UBE2S (Ubiquitin-conjugating enzyme E2 S) in Homo sapiens (entries 1 to 212 of 638)

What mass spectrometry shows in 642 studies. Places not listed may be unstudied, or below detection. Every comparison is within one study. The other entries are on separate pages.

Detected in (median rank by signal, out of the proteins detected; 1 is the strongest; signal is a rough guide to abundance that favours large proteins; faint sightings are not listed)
BLM cells; rank 450 of 7700 (1 study)
Flp-In T-REx 293 cells; rank 810 of 8300 (1 study)
SK-MEL-147 cells; rank 800 of 8000 (1 study)
HEK293 Flp-In cells; rank 940 of 8400 (1 study)
HEL cells; rank 760 of 5500 (1 study)
NCI-H1975 cells; rank 1100 of 7900 (1 study)
Flp-In 293 cells; rank 1200 of 7700 (1 study)
HUVEC-CS cells; rank 1000 of 5900 (1 study)
HAP1 cells; rank 1200 of 7000 (12 studies, middle half 960 to 1500)
ChiPS4 cells; rank 890 of 3900 (1 study)
MAST109 cells; rank 1400 of 8700 (1 study)
MelJuSo cells; rank 1300 of 6700 (1 study)
NLF cells; rank 940 of 3600 (1 study)
SK-N-BE(2)-C cells; rank 1100 of 4700 (1 study)
1321N1 cells; rank 1600 of 11000 (1 study)
lymphoma cell lines; rank 1600 of 9100 (1 study)
OV81.2 cells; rank 1400 of 7200 (1 study)
trophectoderm-like cells; rank 1500 of 8600 (1 study)
H1975 cells; rank 930 of 3000 (1 study)
Jurkat cells; rank 1300 of 5900 (18 studies, middle half 930 to 2000)
NCI-H23 cells; rank 1300 of 5400 (2 studies, 1000 to 1500)
T-REx-293 cells; rank 1400 of 7100 (2 studies, 1200 to 1600)
SK-MEL-2 cells; rank 1400 of 6600 (1 study)
prostate cancer cells; rank 1300 of 5800 (2 studies, 500 to 2100)
HCT-15 cells; rank 1400 of 5900 (2 studies, 1200 to 1600)
naive pluripotent stem cells; rank 1200 of 4300 (1 study)
induced pluripotent stem cells; rank 1600 of 7300 (18 studies, middle half 1400 to 2200)
A549-ACE2 cells; rank 1400 of 5700 (3 studies, 1300 to 2900)
Panc-1 cells; rank 1500 of 6200 (6 studies, 900 to 2200)
colon cancer cells; rank 1500 of 6100 (1 study)
SQ20B cells; rank 1100 of 3200 (1 study)
A549-ACE2 cells (Homo sapiens with Severe acute respiratory syndrome-related coronavirus); rank 1500 of 5700 (1 study)
OMM2.5 cells; rank 1100 of 3400 (1 study)
HEK293 cells; rank 1500 of 6200 (42 studies, middle half 1200 to 2100)
iPSC-derived neurons; rank 1600 of 6900 (3 studies, 1400 to 4600)
HEK293T cells (Homo sapiens with Human immunodeficiency virus 2); rank 570 of 820 (1 study)
AC16 cells; rank 1600 of 6500 (2 studies, 1500 to 1700)
JSQ-3 cells; rank 1100 of 3300 (1 study)
A549 cells (Homo sapiens with Simian adenovirus Y25 with Severe acute respiratory syndrome coronavirus 2); rank 1600 of 6400 (1 study)
SUP-T1 cells; rank 1000 of 2700 (2 studies, 750 to 1400)
SK-MEL-239 cells; rank 1400 of 4700 (1 study)
HEK293T cells (Homo sapiens with Human immunodeficiency virus 1); rank 610 of 880 (1 study)
Ramos cells; rank 1700 of 6600 (3 studies, 1500 to 3500)
SCC61 cells; rank 1200 of 3300 (1 study)
BeWo b30 cells; rank 1300 of 4000 (1 study)
MD55A3 cells; rank 1800 of 7700 (1 study)
LPS141 cells; rank 1700 of 6600 (1 study)
EBC-1 cells; rank 1800 of 7100 (1 study)
EGI-1 cells; rank 1600 of 5800 (1 study)
HEK293A cells; rank 1400 of 4400 (1 study)
MDA-MB-231-LM2 cells; rank 1600 of 5600 (1 study)
HCT116 cells; rank 1600 of 5600 (30 studies, middle half 1200 to 2200)
SW480 cells; rank 1800 of 7200 (6 studies, 1300 to 2900)
neural stem cells; rank 2000 of 8400 (2 studies, 1400 to 2600)
A549-ACE2 cells (Homo sapiens with Severe acute respiratory syndrome coronavirus 2); rank 1700 of 5700 (3 studies, 1400 to 3100)
NCI-H1650 cells; rank 1300 of 3300 (1 study)
NT2 cells; rank 1700 of 6100 (2 studies, 1400 to 2100)
RKO cells; rank 1600 of 5200 (9 studies, middle half 1300 to 1800)
NT2-D1 cells; rank 1600 of 4800 (1 study)
embryonic stem cells; rank 1900 of 7100 (6 studies, 1600 to 5700)
melanoma cells; rank 2000 of 7400 (1 study)
HEK293T cells; rank 1700 of 5400 (43 studies, middle half 1200 to 2400)
Mast97 cells; rank 2200 of 8700 (1 study)
hTERT RPE-1 cells; rank 1800 of 6100 (2 studies, 1600 to 2000)
WM-266-4 cells; rank 1200 of 2500 (1 study)
pluripotent stem cells; rank 1800 of 5600 (1 study)
iPSC-derived cardiomyocyte differentiation culture; rank 1600 of 4400 (1 study)
LX-2 cells; rank 2000 of 7300 (2 studies, 1600 to 2500)
BE(2)-C cells; rank 1800 of 5400 (2 studies, 950 to 2600)
MIA PaCa-2 cells; rank 1800 of 5600 (8 studies, middle half 1300 to 2600)
293T cells (Homo sapiens with Severe acute respiratory syndrome coronavirus 2); rank 2100 of 7600 (1 study)
vertebra bone marrow; rank 1800 of 5400 (1 study)
fibroblasts (Homo sapiens with Human betaherpesvirus 5); rank 2000 of 6900 (1 study)
LUHMES cells; rank 1700 of 4700 (2 studies, 960 to 2400)
KCNR cells; rank 2300 of 8700 (1 study)
H1299 cells; rank 2100 of 7300 (3 studies, 1700 to 3100)
A549 cells (Homo sapiens with Influenza A virus); rank 2100 of 7100 (4 studies, 1700 to 5900)
HK-2 cells (Homo sapiens with Severe acute respiratory syndrome coronavirus 2); rank 1600 of 4300 (1 study)
A549 cells (Homo sapiens with Influenza B virus); rank 1800 of 5300 (1 study)
HPB-ALL cells; rank 1500 of 3200 (1 study)
pelvis bone marrow; rank 1900 of 5500 (1 study)
WPMY-1 cells; rank 1400 of 3100 (1 study)
U2OS cells; rank 2100 of 6500 (14 studies, middle half 1700 to 2600)
T-ALL cells; rank 2200 of 7500 (1 study)
SNU-C5 cells (Homo sapiens with Escherichia coli); rank 2500 of 9100 (1 study)
PC-3 cells; rank 2300 of 7500 (5 studies, 1500 to 3900)
ES-2 cells; rank 1800 of 4800 (1 study)
triple-negative breast cancer cells; rank 1200 of 2300 (1 study)
KM12 cells; rank 1900 of 5500 (2 studies, 1800 to 2100)
Patu-T cells; rank 1400 of 2800 (1 study)
Huh7 cells; rank 2300 of 7500 (8 studies, middle half 1700 to 2800)
QBI-293 cells; rank 2200 of 7000 (1 study)
IMR-32 cells; rank 1500 of 3200 (1 study)
neural progenitor cells; rank 2100 of 6500 (4 studies, 1500 to 3000)
AC16 cells (Homo sapiens with Severe acute respiratory syndrome coronavirus 2); rank 1800 of 4400 (1 study)
SaOS-2 cells; rank 2200 of 7000 (1 study)
UT-7 cells; rank 2100 of 5900 (1 study)
SNU-C5 cells; rank 2400 of 8000 (1 study)
SK-MEL-28 cells; rank 2300 of 7000 (2 studies, 2200 to 2400)
ovarian clear cell carcinoma cells; rank 2100 of 6100 (1 study)
fibroblasts (Homo sapiens with human cytomegalovirus); rank 2200 of 6600 (1 study)
HL-60 cells; rank 2000 of 5500 (4 studies, 460 to 3100)
A1847 cells; rank 1800 of 4400 (1 study)
OECM-1 cells; rank 2200 of 6700 (1 study)
22Rv1 cells; rank 2000 of 5200 (7 studies, 880 to 3300)
HMC3 cells; rank 2500 of 8100 (2 studies, 2000 to 3000)
SH-SY5Y cells; rank 2400 of 7500 (11 studies, middle half 1700 to 3300)
osteosarcoma cells; rank 2300 of 7100 (1 study)
CaOV3 cells; rank 2000 of 5000 (1 study)
SK-N-BE(2) cells (Homo sapiens with Human alphaherpesvirus 3); rank 2100 of 5600 (1 study)
SU-DIPGXIII cells; rank 1400 of 2600 (1 study)
CCRF-CEM cells; rank 1700 of 3600 (1 study)
U-87 MG cells; rank 2500 of 7900 (2 studies, 2100 to 3000)
T cells; rank 1900 of 4400 (5 studies, 1200 to 3300)
C-28/I2 cells; rank 1800 of 3800 (1 study)
LS174T cells; rank 2200 of 6000 (1 study)
cancer cell lines; rank 2400 of 6900 (2 studies, 1200 to 3600)
A673 cells; rank 2200 of 5900 (2 studies)
293T cells; rank 2100 of 5400 (2 studies, 2100 to 2200)
mammary epithelial and breast cancer cell lines; rank 1900 of 4300 (1 study)
A431 cells; rank 2300 of 6200 (2 studies, 1800 to 2800)
JHOC-5 cells; rank 2400 of 6900 (2 studies, 1800 to 3000)
DU145 cells; rank 2300 of 6200 (2 studies, 2000 to 2600)
HMEC-1 cells; rank 1700 of 3300 (1 study)
PeTa cells; rank 1800 of 3700 (1 study)
glioblastoma cells; rank 2500 of 7200 (3 studies, 2000 to 6000)
MOLT-16 cells; rank 1700 of 3400 (1 study)
soleus muscle; rank 2300 of 5800 (1 study)
HSB-2 cells; rank 1700 of 3300 (1 study)
OPM-2 cells; rank 2700 of 8100 (1 study)
MDA-MB-415 cells; rank 1900 of 4000 (1 study)
Expi293F cells; rank 1800 of 3400 (1 study)
CD8+ CAR-T cells; rank 2400 of 6400 (1 study)
UM-UC-3 cells; rank 2200 of 5200 (1 study)
P12-ICHIKAWA cells; rank 1700 of 3300 (1 study)
DLD-1 cells; rank 2700 of 7800 (4 studies, 2100 to 3200)
MDA-MB-231 cells; rank 2100 of 4900 (25 studies, middle half 1400 to 2500)
SUIT-2 cells; rank 1500 of 2500 (1 study)
Merkel cell carcinoma xenograft tumor (Homo sapiens with Mus musculus); rank 3100 of 11000 (1 study)
MO3.13 cells; rank 1500 of 2400 (2 studies, 1100 to 1900)
LN-18 cells; rank 1400 of 2300 (1 study)
MEL202 R625G-DEG cells; rank 2700 of 7900 (1 study)
astrocytes; rank 1500 of 2400 (1 study)
PLB-985 cells; rank 2400 of 5900 (1 study)
A375R cells; rank 2300 of 5600 (1 study)
cultured cancer cells; rank 2800 of 8300 (1 study)
OE33 cells; rank 2300 of 5500 (1 study)
K562 cells; rank 2400 of 6100 (21 studies, middle half 1700 to 2900)
451Lu cells; rank 1900 of 4000 (1 study)
hematopoietic stem cells; rank 1800 of 3500 (1 study)
iPS cells; rank 2000 of 4300 (3 studies, 2000 to 2900)
Huh7 cells (Homo sapiens with Severe acute respiratory syndrome coronavirus 2); rank 2400 of 5900 (2 studies, 2000 to 2800)
tumor pericytes; rank 2300 of 5600 (1 study)
U1 cells (Homo sapiens with Human immunodeficiency virus 1); rank 2500 of 6400 (1 study)
KMS-34 cells; rank 2100 of 4700 (1 study)
T24 cells; rank 2800 of 7700 (2 studies, 2400 to 3200)
U251 cells; rank 2300 of 5400 (3 studies, 1400 to 2500)
PEER cells; rank 1800 of 3400 (1 study)
ERα-CALUX cells; rank 2200 of 4700 (1 study)
trophectoderm stem cells; rank 1700 of 3000 (1 study)
iPSC-derived cardiomyocytes; rank 2900 of 8600 (2 studies, 2300 to 3600)
neuroblastoma cells; rank 2000 of 3800 (1 study)
HEL92.1.7 cells; rank 2400 of 5800 (1 study)
HCC1937 cells; rank 2000 of 4100 (1 study)
giant cell tumor of bone cells; rank 2700 of 7000 (1 study)
activated CD4+ T cells; rank 1900 of 3400 (1 study)
Huh7 cells (Homo sapiens with SARS coronavirus); rank 2600 of 6500 (1 study)
HFFF2 cells (Homo sapiens with Human betaherpesvirus 5); rank 2700 of 6800 (1 study)
SD-1 cells; rank 2400 of 5700 (1 study)
MRC-5 cells; rank 1900 of 3500 (1 study)
A375 cells; rank 2500 of 6000 (11 studies, middle half 2100 to 2900)
HT-1080 cells; rank 2300 of 5000 (5 studies, 1600 to 3300)
MDA-MB-468 cells; rank 2500 of 6200 (4 studies, 1600 to 2800)
OVSAHO cells; rank 2300 of 5000 (1 study)
AGS cells; rank 2400 of 5300 (3 studies, 1500 to 3000)
LNCaP cells; rank 2600 of 6300 (4 studies, 1000 to 4300)
THP-1 cells; rank 2500 of 6100 (9 studies, middle half 2200 to 2700)
cancer-associated fibroblasts; rank 2600 of 6400 (1 study)
LM2 cells; rank 2800 of 7400 (1 study)
IGROV1 cells; rank 2300 of 5200 (1 study)
BEAS-2B cells; rank 1700 of 2600 (1 study)
PL-21 cells; rank 2500 of 5700 (1 study)
HT-29 cells; rank 2800 of 7500 (5 studies, 890 to 4200)
PNT1A cells; rank 2400 of 5300 (1 study)
Hs 578T cells; rank 2400 of 5500 (1 study)
WM239A cells; rank 2800 of 7200 (1 study)
Caki-2 cells; rank 1900 of 3300 (1 study)
K029A cells; rank 2700 of 6600 (1 study)
RPTEC/TERT1 cells; rank 2100 of 4000 (1 study)
MM6 cells; rank 2600 of 5900 (1 study)
NCI-H660 cells; rank 3200 of 9500 (1 study)
OCI-AML5 cells; rank 2500 of 5900 (1 study)
prostate tumor orthograft (Homo sapiens with Mus musculus); rank 1800 of 3000 (1 study)
medulloblastoma tumor; rank 3000 of 8300 (1 study)
KARPAS-45 cells; rank 1900 of 3400 (1 study)
HaCaT cells; rank 3100 of 8400 (3 studies, 2700 to 5000)
SW620 cells; rank 2700 of 6500 (3 studies, 2100 to 3400)
TEX cells; rank 2800 of 6800 (1 study)
H460 cells; rank 2300 of 4800 (2 studies, 1300 to 3300)
SKM-1 cells; rank 2600 of 6000 (1 study)
SET-2 cells; rank 2600 of 5900 (1 study)
HPNE cells; rank 2400 of 4900 (1 study)
A549 cells (Homo sapiens with Human adenovirus C serotype 5); rank 2500 of 5600 (1 study)
HD-MB03 cells; rank 2200 of 4300 (2 studies, 2100 to 2300)
HaCaT cells (Homo sapiens with Human alphaherpesvirus 1); rank 2800 of 6600 (1 study)
MOLT-4 cells; rank 2600 of 5600 (2 studies, 2000 to 3100)
SUM159PT cells; rank 2600 of 5600 (5 studies, 1600 to 3700)
HCCLM3 cells; rank 2600 of 5800 (1 study)
WaGa cells (Homo sapiens with Merkel cell polyomavirus); rank 2200 of 4200 (1 study)
NIH:OVCAR-3 cells; rank 2400 of 4900 (1 study)
A2780 cells; rank 3000 of 7300 (3 studies, 2600 to 3100)
foreskin fibroblasts; rank 3300 of 9000 (1 study)